## PAPSS2 – 3'-phosphoadenosine 5'-phosphosulfate synthase 2, Sus scrofa [K7GRA6]

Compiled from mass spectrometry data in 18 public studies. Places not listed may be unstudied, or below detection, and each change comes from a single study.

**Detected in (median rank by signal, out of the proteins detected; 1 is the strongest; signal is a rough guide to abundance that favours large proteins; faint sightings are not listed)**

* articular cartilage	no. 74 of 520 (1 study)
* jejunum	no. 230 of 3500 (1 study)
* granulosa cells	no. 530 of 3700 (2 studies, 440 to 620)
* stomach fundus	no. 450 of 2400 (1 study)
* right atrium	no. 700 of 5200 (1 study)
* endometrium	no. 780 of 5100 (1 study)
* left atrium	no. 840 of 5200 (1 study)
* stomach pylorus	no. 670 of 3000 (1 study)
* anterior pituitary cells	no. 1200 of 6400 (1 study)
* liver	no. 1100 of 3700 (2 studies, 830 to 1400)
* jejunum	no. 670 of 1300 (1 study)
* right ventricle	no. 1500 of 5000 (1 study)
* ileum	no. 1400 of 3300 (1 study)
* IPEC-J2 cells	no. 1100 of 2000 (1 study)
* peripheral blood mononuclear cells	no. 1300 of 2800 (1 study)
* left ventricle	no. 1900 of 5000 (1 study)
* distal colon	no. 1600 of 3200 (1 study)
* pancreas	no. 2800 of 6500 (2 studies, 2600 to 2900)
* proximal colon	no. 2100 of 3500 (1 study)
* pancreatic ductal organoids	no. 3300 of 8300 (1 study)
* lung	no. 2900 of 4600 (1 study)
* lung	no. 2900 of 4200 (2 studies, 1600 to 4100)

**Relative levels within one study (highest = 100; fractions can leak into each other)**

* right atrium 100, left atrium 74, right ventricle 25, left ventricle 25

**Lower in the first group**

* PEDV infection vs uninfected control, in jejunum of 7-day-old piglets: 2x (n=7)

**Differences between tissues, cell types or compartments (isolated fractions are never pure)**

* jejunum vs proximal colon, in gastrointestinal mucus of adult pig: 1.7x higher (n=3)
* right atrium vs right ventricle, in heart tissue biopsies of pigs: 3.5x higher (n=3)